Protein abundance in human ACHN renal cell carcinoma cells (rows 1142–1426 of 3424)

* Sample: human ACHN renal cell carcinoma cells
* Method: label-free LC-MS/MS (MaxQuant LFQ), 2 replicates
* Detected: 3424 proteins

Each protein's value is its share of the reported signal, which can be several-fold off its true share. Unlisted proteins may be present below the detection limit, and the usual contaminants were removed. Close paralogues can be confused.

rank,gene_name,accession,protein_name,abundance (ppm),seen_in
1142,MYBBP1A,Q9BQG0,Myb-binding protein 1A,85,2/2
1143,COPZ1,P61923,Coatomer subunit zeta-1,85,2/2
1144,CRABP2/CRABP1,P29373,Cellular retinoic acid-binding protein 2,85,2/2
1145,JUP,P14923,Junction plakoglobin,85,2/2
1146,NRDC,O43847,Nardilysin,85,2/2
1147,USP10,Q14694,Ubiquitin carboxyl-terminal hydrolase 10,85,2/2
1148,PGM2,Q96G03,Phosphopentomutase,84,2/2
1149,RBM4,Q9BWF3,RNA-binding protein 4,84,2/2
1150,SAFB,Q15424,Scaffold attachment factor B1,84,2/2
1151,DYNLRB1/DYNLRB2,Q9NP97,Dynein light chain roadblock-type 1,84,2/2
1152,PBK,Q96KB5,Lymphokine-activated killer T-cell-originated protein kinase,84,2/2
1153,RAE1,P78406,mRNA export factor RAE1,84,2/2
1154,NUDCD1,Q96RS6,NudC domain-containing protein 1,84,2/2
1155,NIPSNAP1,Q9BPW8,Protein NipSnap homolog 1,84,2/2
1156,PITRM1,Q5JRX3,"Presequence protease, mitochondrial",84,2/2
1157,MSH6,P52701,DNA mismatch repair protein Msh6,84,2/2
1158,GSTM3,P21266,Glutathione S-transferase Mu 3,83,2/2
1159,TBL3,Q12788,Transducin beta-like protein 3,83,2/2
1160,SEPTIN8,Q92599,Septin-8,83,2/2
1161,IPO9,Q96P70,Importin-9,83,2/2
1162,PRKCA/PRKCB/PRKCG,P17252,Protein kinase C alpha type,83,2/2
1163,MT-CO2,P00403,Cytochrome c oxidase subunit 2,83,2/2
1164,RAB11FIP1,Q6WKZ4,Rab11 family-interacting protein 1,82,2/2
1165,TOMM22,Q9NS69,Mitochondrial import receptor subunit TOM22 homolog,82,2/2
1166,SMC1A,Q14683,Structural maintenance of chromosomes protein 1A,82,2/2
1167,DRG1,Q9Y295,Developmentally-regulated GTP-binding protein 1,82,2/2
1168,MLEC,Q14165,Malectin,82,2/2
1169,SCAMP3,O14828,Secretory carrier-associated membrane protein 3,82,2/2
1170,SLC16A1,P53985,Monocarboxylate transporter 1,81,2/2
1171,S100A16,Q96FQ6,Protein S100-A16,81,2/2
1172,MOB1A,Q9H8S9,MOB kinase activator 1A,81,2/2
1173,CYRIB,Q9NUQ9,CYFIP-related Rac1 interactor B,81,2/2
1174,MYL9,P24844,Myosin regulatory light polypeptide 9,81,2/2
1175,GNAI3/GNAO1/GNAT1/…,P08754,Guanine nucleotide-binding protein G(i) subunit alpha-3,81,2/2
1176,MTCH2,Q9Y6C9,Mitochondrial carrier homolog 2,80,2/2
1177,ATP5PF,P18859,"ATP synthase peripheral stalk subunit F6, mitochondrial",80,2/2
1178,WDR12,Q9GZL7,Ribosome biogenesis protein WDR12,80,2/2
1179,DNAJC9,Q8WXX5,DnaJ homolog subfamily C member 9,80,2/2
1180,SFXN1,Q9H9B4,Sideroflexin-1,80,2/2
1181,WNK1/WNK4,Q9H4A3,Serine/threonine-protein kinase WNK1,80,2/2
1182,AK4,P27144,"Adenylate kinase 4, mitochondrial",79,2/2
1183,UQCRB,P14927,Cytochrome b-c1 complex subunit 7,79,2/2
1184,FAM120A/FAM120C/FAM120A2P,Q9NZB2,Constitutive coactivator of PPAR-gamma-like protein 1,79,2/2
1185,WDR77,Q9BQA1,Methylosome protein WDR77,79,2/2
1186,VAPA,Q9P0L0,Vesicle-associated membrane protein-associated protein A,79,2/2
1187,PDHA1/PDHA2,P08559,"Pyruvate dehydrogenase E1 component subunit alpha, somatic form, mitochondrial",79,2/2
1188,PABPN1/BCL2L2/PABPN1L,Q86U42,Polyadenylate-binding protein 2,79,2/2
1189,CIAO1,O76071,Probable cytosolic iron-sulfur protein assembly protein CIAO1,79,2/2
1190,CCAR1,Q8IX12,Cell division cycle and apoptosis regulator protein 1,78,2/2
1191,TBL1XR1/TBL1X/TBL1Y,Q9BZK7,F-box-like/WD repeat-containing protein TBL1XR1,78,2/2
1192,ACACA,Q13085,Acetyl-CoA carboxylase 1,78,2/2
1193,ARF6,P62330,ADP-ribosylation factor 6,78,2/2
1194,SRSF5,Q13243,Serine/arginine-rich splicing factor 5,77,2/2
1195,ADAM10,O14672,Disintegrin and metalloproteinase domain-containing protein 10,77,2/2
1196,SPR,P35270,Sepiapterin reductase,77,2/2
1197,MCCC2,Q9HCC0,"Methylcrotonoyl-CoA carboxylase beta chain, mitochondrial",77,2/2
1198,SRP68,Q9UHB9,Signal recognition particle subunit SRP68,77,2/2
1199,BPNT1,O95861,"3'(2'),5'-bisphosphate nucleotidase 1",77,2/2
1200,NOMO2/NOMO3,Q5JPE7,BOS complex subunit NOMO2,77,2/2
1201,RPS6KA1/RPS6KA2/MAST3/…,Q15418,Ribosomal protein S6 kinase alpha-1,77,2/2
1202,API5,Q9BZZ5,Apoptosis inhibitor 5,76,2/2
1203,TCOF1,Q13428,Treacle protein,76,2/2
1204,TMED9,Q9BVK6,Transmembrane emp24 domain-containing protein 9,76,2/2
1205,UCHL3,P15374,Ubiquitin carboxyl-terminal hydrolase isozyme L3,76,2/2
1206,RNPS1,Q15287,RNA-binding protein with serine-rich domain 1,76,2/2
1207,PSMD10,O75832,26S proteasome non-ATPase regulatory subunit 10,76,2/2
1208,ACTL6A/ACTL6B,O96019,Actin-like protein 6A,76,2/2
1209,GNAS/GNAL,P63092,Guanine nucleotide-binding protein G(s) subunit alpha isoforms short,76,2/2
1210,ZFR,Q96KR1,Zinc finger RNA-binding protein,76,2/2
1211,NDUFAB1,O14561,"Acyl carrier protein, mitochondrial",76,2/2
1212,PYCR2,Q96C36,Pyrroline-5-carboxylate reductase 2,76,2/2
1213,RASA1,P20936,Ras GTPase-activating protein 1,75,2/2
1214,TNKS1BP1,Q9C0C2,182 kDa tankyrase-1-binding protein,75,2/2
1215,LARP1/LARP1B,Q6PKG0,La-related protein 1,75,2/2
1216,NAA50,Q9GZZ1,N-alpha-acetyltransferase 50,75,2/2
1217,PSMB8,P28062,Proteasome subunit beta type-8,75,2/2
1218,RALB,P11234,Ras-related protein Ral-B,74,2/2
1219,SEC22B,O75396,Vesicle-trafficking protein SEC22b,74,2/2
1220,CSTB,P04080,Cystatin-B,74,2/2
1221,EPCAM,P16422,Epithelial cell adhesion molecule,74,2/2
1222,NUP37,Q8NFH4,Nucleoporin Nup37,74,2/2
1223,DLAT,P10515,"Dihydrolipoyllysine-residue acetyltransferase component of pyruvate dehydrogenase complex, mitochondrial",74,2/2
1224,WASHC2A,Q641Q2,WASH complex subunit 2A,74,2/2
1225,COPS2,P61201,COP9 signalosome complex subunit 2,74,2/2
1226,ISYNA1,Q9NPH2,Inositol-3-phosphate synthase 1,74,2/2
1227,RPL26,P61254,Large ribosomal subunit protein uL24,74,1/2
1228,ME1,P48163,NADP-dependent malic enzyme,74,2/2
1229,SF3B6,Q9Y3B4,Splicing factor 3B subunit 6,73,2/2
1230,CKS1B,P61024,Cyclin-dependent kinases regulatory subunit 1,73,2/2
1231,TTC1,Q99614,Tetratricopeptide repeat protein 1,73,2/2
1232,XPOT,O43592,Exportin-T,73,2/2
1233,GPS1,Q13098,COP9 signalosome complex subunit 1,73,2/2
1234,MGST1,P10620,Microsomal glutathione S-transferase 1,73,2/2
1235,DIAPH1,O60610,Protein diaphanous homolog 1,73,2/2
1236,PRPF40A/PRPF40B,O75400,Pre-mRNA-processing factor 40 homolog A,73,2/2
1237,DCTD,P32321,Deoxycytidylate deaminase,72,2/2
1238,NUFIP2,Q7Z417,FMR1-interacting protein NUFIP2,72,2/2
1239,THOP1,P52888,Thimet oligopeptidase,72,2/2
1240,TSNAX,Q99598,Translin-associated protein X,72,2/2
1241,NXN,Q6DKJ4,Nucleoredoxin,72,2/2
1242,PXN,P49023,Paxillin,72,2/2
1243,PPIH,O43447,Peptidyl-prolyl cis-trans isomerase H,72,2/2
1244,CDC5L,Q99459,Cell division cycle 5-like protein,72,2/2
1245,SPART,Q8N0X7,Spartin,72,2/2
1246,COX6A1,P12074,"Cytochrome c oxidase subunit 6A1, mitochondrial",71,2/2
1247,PPAT,Q06203,Amidophosphoribosyltransferase,71,2/2
1248,TGFB1I1,O43294,Transforming growth factor beta-1-induced transcript 1 protein,71,2/2
1249,HNRNPH2,P55795,Heterogeneous nuclear ribonucleoprotein H2,71,2/2
1250,ERP44,Q9BS26,Endoplasmic reticulum resident protein 44,71,2/2
1251,EMG1,Q92979,Ribosomal RNA small subunit methyltransferase NEP1,71,2/2
1252,PMPCA,Q10713,Mitochondrial-processing peptidase subunit alpha,70,2/2
1253,TPP2,P29144,Tripeptidyl-peptidase 2,70,2/2
1254,SWAP70,Q9UH65,Switch-associated protein 70,70,2/2
1255,GOLGA3,Q08378,Golgin subfamily A member 3,70,2/2
1256,APMAP,Q9HDC9,Adipocyte plasma membrane-associated protein,70,2/2
1257,TOMM34,Q15785,Mitochondrial import receptor subunit TOM34,70,2/2
1258,HMOX2,P30519,Heme oxygenase 2,69,2/2
1259,POR,P16435,NADPH--cytochrome P450 reductase,69,2/2
1260,DNMT1,P26358,DNA (cytosine-5)-methyltransferase 1,69,2/2
1261,TM9SF3,Q9HD45,Transmembrane 9 superfamily member 3,69,2/2
1262,MAGED2/TRO,Q9UNF1,Melanoma-associated antigen D2,69,2/2
1263,PARP4,Q9UKK3,Protein mono-ADP-ribosyltransferase PARP4,69,2/2
1264,USP15,Q9Y4E8,Ubiquitin carboxyl-terminal hydrolase 15,69,2/2
1265,IPO4,Q8TEX9,Importin-4,69,2/2
1266,SEC23A,Q15436,Protein transport protein Sec23A,69,2/2
1267,RRM2,P31350,Ribonucleoside-diphosphate reductase subunit M2,69,2/2
1268,SNRPA,P09012,U1 small nuclear ribonucleoprotein A,69,2/2
1269,COMT,P21964,Catechol O-methyltransferase,69,2/2
1270,PPP2R2A/PPP2R2C/PPP2R2B,P63151,Serine/threonine-protein phosphatase 2A 55 kDa regulatory subunit B alpha isoform,69,2/2
1271,NCKAP1/NCKAP1L,Q9Y2A7,Nck-associated protein 1,69,2/2
1272,CNOT1,A5YKK6,CCR4-NOT transcription complex subunit 1,69,2/2
1273,ADRM1,Q16186,Proteasomal ubiquitin receptor ADRM1,69,2/2
1274,TSPAN14,Q8NG11,Tetraspanin-14,68,1/2
1275,SEC23B,Q15437,Protein transport protein Sec23B,68,2/2
1276,POLR2B,P30876,DNA-directed RNA polymerase II subunit RPB2,68,2/2
1277,BOP1,Q14137,Ribosome biogenesis protein BOP1,68,2/2
1278,LIN7C/LIN7B,Q9NUP9,Protein lin-7 homolog C,68,2/2
1279,SERPINB1/SERPINI2,P30740,Leukocyte elastase inhibitor,68,2/2
1280,DIABLO,Q9NR28,Diablo IAP-binding mitochondrial protein,68,2/2
1281,TSR1,Q2NL82,Pre-rRNA-processing protein TSR1 homolog,68,2/2
1282,PMM2,O15305,Phosphomannomutase 2,68,2/2
1283,DDX27,Q96GQ7,Probable ATP-dependent RNA helicase DDX27,68,2/2
1284,PGP,A6NDG6,Glycerol-3-phosphate phosphatase,68,2/2
1285,YTHDF2,Q9Y5A9,YTH domain-containing family protein 2,68,2/2
1286,PAFAH1B3,Q15102,Platelet-activating factor acetylhydrolase IB subunit alpha1,67,2/2
1287,PAPSS1,O43252,Bifunctional 3'-phosphoadenosine 5'-phosphosulfate synthase 1,67,2/2
1288,PFDN1,O60925,Prefoldin subunit 1,67,2/2
1289,AP2M1,Q96CW1,AP-2 complex subunit mu,67,2/2
1290,RPAP3,Q9H6T3,RNA polymerase II-associated protein 3,67,2/2
1291,UACA,Q9BZF9,Uveal autoantigen with coiled-coil domains and ankyrin repeats,67,2/2
1292,COPS4,Q9BT78,COP9 signalosome complex subunit 4,67,2/2
1293,ABHD14B,Q96IU4,Putative protein-lysine deacylase ABHD14B,66,2/2
1294,MGST3,O14880,"Glutathione S-transferase 3, mitochondrial",66,2/2
1295,NPC2,P61916,NPC intracellular cholesterol transporter 2,66,2/2
1296,SUPT5H,O00267,Transcription elongation factor SPT5,66,2/2
1297,NT5DC1,Q5TFE4,5'-nucleotidase domain-containing protein 1,66,2/2
1298,ALDH2,P05091,"Aldehyde dehydrogenase, mitochondrial",66,2/2
1299,PNN,Q9H307,Pinin,66,2/2
1300,PLS1,Q14651,Plastin-1,66,2/2
1301,ARL8B,Q9NVJ2,ADP-ribosylation factor-like protein 8B,65,2/2
1302,RRM1,P23921,Ribonucleoside-diphosphate reductase large subunit,65,2/2
1303,NIT2,Q9NQR4,Omega-amidase NIT2,65,2/2
1304,OGDH/OGDHL,Q02218,2-oxoglutarate dehydrogenase complex component E1,65,2/2
1305,SRSF11,Q05519,Serine/arginine-rich splicing factor 11,65,2/2
1306,WDR82,Q6UXN9,WD repeat-containing protein 82,65,2/2
1307,CMBL,Q96DG6,Carboxymethylenebutenolidase homolog,65,2/2
1308,SF3B5,Q9BWJ5,Splicing factor 3B subunit 5,65,2/2
1309,PRPF4,O43172,U4/U6 small nuclear ribonucleoprotein Prp4,65,2/2
1310,TCERG1/TCERG1L,O14776,Transcription elongation regulator 1,65,2/2
1311,ATP1B3,P54709,Sodium/potassium-transporting ATPase subunit beta-3,65,2/2
1312,RBM12,Q9NTZ6,RNA-binding protein 12,64,2/2
1313,UQCRH,P07919,"Cytochrome b-c1 complex subunit 6, mitochondrial",64,2/2
1314,ECPAS,Q5VYK3,Proteasome adapter and scaffold protein ECM29,64,2/2
1315,BCAP31,P51572,B-cell receptor-associated protein 31,64,2/2
1316,ERBIN,Q96RT1,Erbin,64,2/2
1317,EBNA1BP2,Q99848,Probable rRNA-processing protein EBP2,64,2/2
1318,CARHSP1,Q9Y2V2,Calcium-regulated heat-stable protein 1,64,2/2
1319,NOC2L,Q9Y3T9,Nucleolar complex protein 2 homolog,64,2/2
1320,SMU1,Q2TAY7,WD40 repeat-containing protein SMU1,64,2/2
1321,AGFG1,P52594,Arf-GAP domain and FG repeat-containing protein 1,63,2/2
1322,DUSP3,P51452,Dual specificity protein phosphatase 3,63,2/2
1323,LACTB,P83111,"Serine beta-lactamase-like protein LACTB, mitochondrial",63,2/2
1324,HCFC1,P51610,Host cell factor 1,63,2/2
1325,CELF1,Q92879,CUGBP Elav-like family member 1,63,2/2
1326,HMGCS1/HMGCS2,Q01581,"Hydroxymethylglutaryl-CoA synthase, cytoplasmic",62,2/2
1327,NAXE,Q8NCW5,NAD(P)H-hydrate epimerase,62,2/2
1328,GLG1,Q92896,Golgi apparatus protein 1,62,2/2
1329,ERAP1,Q9NZ08,Endoplasmic reticulum aminopeptidase 1,62,2/2
1330,SLK,Q9H2G2,STE20-like serine/threonine-protein kinase,62,2/2
1331,PGRMC1,O00264,Membrane-associated progesterone receptor component 1,62,2/2
1332,PRKCD/PRKCQ,Q05655,Protein kinase C delta type,62,1/2
1333,GLRX,P35754,Glutaredoxin-1,62,2/2
1334,IFIT5,Q13325,Interferon-induced protein with tetratricopeptide repeats 5,61,2/2
1335,CYC1,P08574,"Cytochrome c1, heme protein, mitochondrial",61,2/2
1336,QDPR,P09417,Dihydropteridine reductase,61,2/2
1337,TIAL1,Q01085,Nucleolysin TIAR,61,2/2
1338,CBR3,O75828,Carbonyl reductase [NADPH] 3,61,2/2
1339,UTP20,O75691,Small subunit processome component 20 homolog,61,2/2
1340,RAB3GAP1,Q15042,Rab3 GTPase-activating protein catalytic subunit,61,2/2
1341,CHMP4B,Q9H444,Charged multivesicular body protein 4b,61,2/2
1342,MRPS22,P82650,Small ribosomal subunit protein mS22,60,2/2
1343,STAT6,P42226,Signal transducer and activator of transcription 6,60,2/2
1344,RPA3,P35244,Replication protein A 14 kDa subunit,60,2/2
1345,GTF2F2,P13984,General transcription factor IIF subunit 2,60,2/2
1346,CCDC6,Q16204,Coiled-coil domain-containing protein 6,60,2/2
1347,RAP1GDS1,P52306,Rap1 GTPase-GDP dissociation stimulator 1,60,2/2
1348,PALM2AKAP2,Q9Y2D5,PALM2-AKAP2 fusion protein,60,2/2
1349,NCAPH,Q15003,Condensin complex subunit 2,60,2/2
1350,HSPBP1,Q9NZL4,Hsp70-binding protein 1,59,2/2
1351,ARL1,P40616,ADP-ribosylation factor-like protein 1,59,2/2
1352,SMTN,P53814,Smoothelin,59,2/2
1353,ABHD10,Q9NUJ1,"Palmitoyl-protein thioesterase ABHD10, mitochondrial",59,2/2
1354,DNAJB11,Q9UBS4,DnaJ homolog subfamily B member 11,59,2/2
1355,CBFB,Q13951,Core-binding factor subunit beta,59,2/2
1356,HDAC1,Q13547,Histone deacetylase 1,59,2/2
1357,COPS6,Q7L5N1,COP9 signalosome complex subunit 6,59,2/2
1358,SRP14,P37108,Signal recognition particle 14 kDa protein,59,2/2
1359,RAB35,Q15286,Ras-related protein Rab-35,59,2/2
1360,THUMPD1,Q9NXG2,THUMP domain-containing protein 1,59,2/2
1361,PDCD6,O75340,Programmed cell death protein 6,59,2/2
1362,NFKB2,Q00653,Nuclear factor NF-kappa-B p100 subunit,59,2/2
1363,EIF2AK2,P19525,"Interferon-induced, double-stranded RNA-activated protein kinase",59,2/2
1364,RBBP9,O75884,Serine hydrolase RBBP9,59,2/2
1365,LANCL1,O43813,Glutathione S-transferase LANCL1,58,2/2
1366,LIG1,P18858,DNA ligase 1,58,2/2
1367,SNX6/SNX32,Q9UNH7,Sorting nexin-6,58,2/2
1368,DNPH1,O43598,5-hydroxymethyl-dUMP N-hydrolase,58,2/2
1369,COX6C,P09669,Cytochrome c oxidase subunit 6C,58,2/2
1370,PHF6,Q8IWS0,PHD finger protein 6,58,2/2
1371,TRIP13,Q15645,Pachytene checkpoint protein 2 homolog,58,2/2
1372,RRP12,Q5JTH9,RRP12-like protein,58,2/2
1373,YTHDF3,Q7Z739,YTH domain-containing family protein 3,58,2/2
1374,HEXIM1,O94992,Protein HEXIM1,58,2/2
1375,CDK4,P11802,Cyclin-dependent kinase 4,58,2/2
1376,GNL3,Q9BVP2,Guanine nucleotide-binding protein-like 3,57,2/2
1377,CRTAP,O75718,Cartilage-associated protein,57,2/2
1378,TM9SF2,Q99805,Transmembrane 9 superfamily member 2,57,2/2
1379,DHFR/DHFR2,P00374,Dihydrofolate reductase,57,2/2
1380,POLR2H,P52434,"DNA-directed RNA polymerases I, II, and III subunit RPABC3",57,2/2
1381,WBP11,Q9Y2W2,WW domain-binding protein 11,57,2/2
1382,ADI1,Q9BV57,Acireductone dioxygenase,57,2/2
1383,GEMIN5,Q8TEQ6,Gem-associated protein 5,57,2/2
1384,NOSIP,Q9Y314,Nitric oxide synthase-interacting protein,57,2/2
1385,NUP50,Q9UKX7,Nuclear pore complex protein Nup50,57,2/2
1386,NMI,Q13287,N-myc-interactor,57,2/2
1387,MBNL1/MBNL3,Q9NR56,Muscleblind-like protein 1,57,2/2
1388,MTDH,Q86UE4,Protein LYRIC,57,2/2
1389,HMGA2,P52926,High mobility group protein HMGI-C,56,2/2
1390,ANKFY1,Q9P2R3,Rabankyrin-5,56,2/2
1391,VCAN,P13611,Versican core protein,56,2/2
1392,CUL3,Q13618,Cullin-3,56,2/2
1393,CTBP2,P56545,C-terminal-binding protein 2,56,2/2
1394,PDLIM4,P50479,PDZ and LIM domain protein 4,56,2/2
1395,SMAP,O00193,Small acidic protein,55,2/2
1396,ZC3H15,Q8WU90,Zinc finger CCCH domain-containing protein 15,55,2/2
1397,DYNC1LI1,Q9Y6G9,Cytoplasmic dynein 1 light intermediate chain 1,55,2/2
1398,OCIAD2,Q56VL3,OCIA domain-containing protein 2,55,2/2
1399,DENR,O43583,Density-regulated protein,55,2/2
1400,ME2,P23368,"NAD-dependent malic enzyme, mitochondrial",55,2/2
1401,PDCD11,Q14690,Protein RRP5 homolog,55,2/2
1402,GBF1,Q92538,Golgi-specific brefeldin A-resistance guanine nucleotide exchange factor 1,55,2/2
1403,POP1,Q99575,Ribonucleases P/MRP protein subunit POP1,55,2/2
1404,GNPNAT1,Q96EK6,Glucosamine 6-phosphate N-acetyltransferase,55,2/2
1405,LYPLA1,O75608,Acyl-protein thioesterase 1,55,2/2
1406,NUP98,P52948,Nuclear pore complex protein Nup98-Nup96,55,2/2
1407,DDAH1,O94760,"N(G),N(G)-dimethylarginine dimethylaminohydrolase 1",55,2/2
1408,ADAM9,Q13443,Disintegrin and metalloproteinase domain-containing protein 9,55,2/2
1409,SUCLG1,P53597,"Succinate--CoA ligase [ADP/GDP-forming] subunit alpha, mitochondrial",55,2/2
1410,FBLIM1,Q8WUP2,Filamin-binding LIM protein 1,54,2/2
1411,YKT6,O15498,Synaptobrevin homolog YKT6,54,2/2
1412,PPIL1,Q9Y3C6,Peptidyl-prolyl cis-trans isomerase-like 1,54,2/2
1413,UBTF,P17480,Nucleolar transcription factor 1,54,2/2
1414,MMS19,Q96T76,MMS19 nucleotide excision repair protein homolog,54,2/2
1415,PARVA,Q9NVD7,Alpha-parvin,54,2/2
1416,RAD50,Q92878,DNA repair protein RAD50,54,2/2
1417,GGCT,O75223,Gamma-glutamylcyclotransferase,54,2/2
1418,DYNLT1,P63172,Dynein light chain Tctex-type 1,54,2/2
1419,PFDN6,O15212,Prefoldin subunit 6,54,2/2
1420,CYCS,P99999,Cytochrome c,54,2/2
1421,TOMM70,O94826,Mitochondrial import receptor subunit TOM70,53,2/2
1422,FAS,P25445,Tumor necrosis factor receptor superfamily member 6,53,2/2
1423,ACAA2,P42765,"3-ketoacyl-CoA thiolase, mitochondrial",53,2/2
1424,PLCB4,Q15147,"1-phosphatidylinositol 4,5-bisphosphate phosphodiesterase beta-4",53,2/2
1425,CBX1,P83916,Chromobox protein homolog 1,53,2/2
1426,AK1,P00568,Adenylate kinase isoenzyme 1,53,2/2